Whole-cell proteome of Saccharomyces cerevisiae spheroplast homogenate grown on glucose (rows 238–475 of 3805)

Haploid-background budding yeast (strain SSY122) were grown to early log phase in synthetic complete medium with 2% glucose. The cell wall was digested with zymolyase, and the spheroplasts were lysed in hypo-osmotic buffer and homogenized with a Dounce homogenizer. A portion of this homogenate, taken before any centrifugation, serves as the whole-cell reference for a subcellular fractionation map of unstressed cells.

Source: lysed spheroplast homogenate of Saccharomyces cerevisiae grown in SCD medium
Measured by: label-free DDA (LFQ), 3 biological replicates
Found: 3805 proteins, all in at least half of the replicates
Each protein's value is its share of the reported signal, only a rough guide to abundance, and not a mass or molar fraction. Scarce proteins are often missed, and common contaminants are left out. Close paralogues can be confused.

238. ARG5,6: 690 ppm
239. ARO3: 680 ppm
240. CDC33: 680 ppm
241. YLR419W: 680 ppm
242. ERG20: 680 ppm
243. ASN1: 680 ppm
244. RGR1: 670 ppm
245. SSS1: 670 ppm
246. ACO1: 670 ppm
247. ILV2: 670 ppm
248. ILV6: 660 ppm
249. CYS3: 660 ppm
250. MIR1: 650 ppm
251. SHM2: 650 ppm
252. CBF5: 650 ppm
253. ERG6: 640 ppm
254. ASN2: 640 ppm
255. FPR1: 640 ppm
256. TRR1: 630 ppm
257. MBF1: 630 ppm
258. EXP1: 630 ppm
259. NSR1: 630 ppm
260. SBP1: 630 ppm
261. SNU13: 630 ppm
262. FRS2: 620 ppm
263. LEU1: 620 ppm
264. MFT1: 620 ppm
265. ARF1: 610 ppm
266. THR4: 610 ppm
267. NCL1: 610 ppm
268. MET7: 600 ppm
269. GCD11: 590 ppm
270. THS1: 590 ppm
271. IME4: 590 ppm
272. ECM33: 580 ppm
273. ERG11: 570 ppm
274. ADK1: 570 ppm
275. APA1: 560 ppm
276. MAK21: 560 ppm
277. NOP58: 560 ppm
278. OYE2: 550 ppm
279. TIF6: 550 ppm
280. MMF1: 550 ppm
281. YGL039W: 540 ppm
282. HHO1: 540 ppm
283. ERG10: 540 ppm
284. ALA1: 540 ppm
285. YMR226C: 540 ppm
286. YRB1: 530 ppm
287. CMC2: 530 ppm
288. ZUO1: 530 ppm
289. NOP2: 530 ppm
290. HGH1: 530 ppm
291. BMH2: 530 ppm
292. AAT2: 520 ppm
293. GUK1: 520 ppm
294. DLD3: 520 ppm
295. ILS1: 520 ppm
296. ARP3: 510 ppm
297. IDP1: 510 ppm
298. CDC60: 500 ppm
299. YDR341C: 500 ppm
300. PDB1: 490 ppm
301. PYC2: 490 ppm
302. TOM40: 490 ppm
303. APT1: 480 ppm
304. RNR2: 480 ppm
305. GLY1: 480 ppm
306. RPL31B: 480 ppm
307. PRI1: 480 ppm
308. CDC48: 470 ppm
309. KKQ8: 470 ppm
310. CPA1: 470 ppm
311. ALD5: 470 ppm
312. TRA1: 470 ppm
313. VMA7: 470 ppm
314. IMD3: 460 ppm
315. HHT1: 460 ppm
316. SEC72: 460 ppm
317. LYS21: 460 ppm
318. BFR1: 450 ppm
319. APE3: 450 ppm
320. SPE3: 450 ppm
321. ARO8: 450 ppm
322. GVP36: 450 ppm
323. UBC4: 440 ppm
324. RPS21A: 440 ppm
325. SSN3: 440 ppm
326. SCS2: 440 ppm
327. CAM1: 430 ppm
328. SCP160: 430 ppm
329. PRO2: 430 ppm
330. URA2: 430 ppm
331. PRO3: 430 ppm
332. KAP123: 430 ppm
333. ATP5: 420 ppm
334. JEM1: 420 ppm
335. ERG2: 420 ppm
336. YHR020W: 420 ppm
337. FPR3: 420 ppm
338. URA5: 420 ppm
339. FKS1: 410 ppm
340. MET17: 410 ppm
341. FRS1: 410 ppm
342. RNA1: 400 ppm
343. RNR4: 400 ppm
344. ARB1: 400 ppm
345. NPL3: 400 ppm
346. GLN1: 400 ppm
347. RPG1: 400 ppm
348. RPO26: 400 ppm
349. URA1: 400 ppm
350. VMA4: 400 ppm
351. GAR1: 390 ppm
352. LIA1: 390 ppm
353. HIS1: 390 ppm
354. ACB1: 390 ppm
355. MVD1: 390 ppm
356. SAR1: 390 ppm
357. LSP1: 390 ppm
358. SBA1: 390 ppm
359. HIS4: 380 ppm
360. RPL36A: 380 ppm
361. MDM10: 380 ppm
362. TOM22: 380 ppm
363. CMD1: 380 ppm
364. DUG1: 380 ppm
365. NHP2: 380 ppm
366. SUP45: 380 ppm
367. HTS1: 380 ppm
368. TRP5: 380 ppm
369. LEU9: 370 ppm
370. RPL22B: 370 ppm
371. SUI3: 360 ppm
372. PYP1: 360 ppm
373. RIM1: 360 ppm
374. TPM1: 360 ppm
375. SHM1: 360 ppm
376. SEC23: 360 ppm
377. YRA1: 350 ppm
378. PRT1: 350 ppm
379. DRS2: 350 ppm
380. YPT1: 350 ppm
381. CPR6: 350 ppm
382. GPD2: 350 ppm
383. NIP1: 340 ppm
384. RHO1: 340 ppm
385. VMA10: 340 ppm
386. GET3: 330 ppm
387. TYS1: 330 ppm
388. SSD1: 330 ppm
389. SIS1: 330 ppm
390. SSM4: 330 ppm
391. TRX2: 330 ppm
392. ARO1: 330 ppm
393. HMO1: 330 ppm
394. URA3: 330 ppm
395. NAS6: 330 ppm
396. VPS1: 330 ppm
397. ADE3: 330 ppm
398. TIF5: 320 ppm
399. HCR1: 320 ppm
400. ACP1: 320 ppm
401. ARO2: 320 ppm
402. ABF2: 320 ppm
403. QCR2: 320 ppm
404. TIF11: 320 ppm
405. YOP1: 320 ppm
406. LAT1: 320 ppm
407. FPR4: 320 ppm
408. MLC1: 310 ppm
409. PMI40: 310 ppm
410. DPM1: 310 ppm
411. ARG3: 300 ppm
412. DBP2: 300 ppm
413. LEU4: 300 ppm
414. IDH2: 300 ppm
415. ERG9: 300 ppm
416. ARG8: 300 ppm
417. RPC40: 300 ppm
418. SMT3: 300 ppm
419. ADH3: 300 ppm
420. PDA1: 300 ppm
421. RVB2: 300 ppm
422. ADE6: 300 ppm
423. JSN1: 300 ppm
424. HNT1: 300 ppm
425. VPH1: 290 ppm
426. CYC1: 290 ppm
427. TIF35: 290 ppm
428. GIS2: 290 ppm
429. ATP16: 290 ppm
430. PUB1: 290 ppm
431. RVS167: 290 ppm
432. TCP1: 290 ppm
433. SGT2: 290 ppm
434. THR1: 290 ppm
435. UGP1: 280 ppm
436. RIB4: 280 ppm
437. YMR099C: 280 ppm
438. PST2: 280 ppm
439. URA7: 280 ppm
440. CYB5: 280 ppm
441. RPN7: 280 ppm
442. RPL9B: 270 ppm
443. ATP4: 270 ppm
444. TUF1: 270 ppm
445. ILV1: 270 ppm
446. FSH1: 270 ppm
447. YCP4: 270 ppm
448. GLN4: 270 ppm
449. NDE1: 270 ppm
450. TUB3: 270 ppm
451. ATP14: 270 ppm
452. COX4: 270 ppm
453. DSK2: 270 ppm
454. YHM2: 270 ppm
455. SEC14: 270 ppm
456. CCT2: 270 ppm
457. NOG1: 260 ppm
458. TOM20: 260 ppm
459. NSP1: 260 ppm
460. HSP82: 260 ppm
461. RPL29: 260 ppm
462. VMA13: 260 ppm
463. FUN12: 260 ppm
464. TIM9: 260 ppm
465. SEC13: 260 ppm
466. MES1: 260 ppm
467. KES1: 260 ppm
468. SER33: 260 ppm
469. HRI1: 260 ppm
470. PRS4: 260 ppm
471. COR1: 260 ppm
472. MDH1: 260 ppm
473. SEC4: 260 ppm
474. MAP1: 250 ppm
475. VMA6: 250 ppm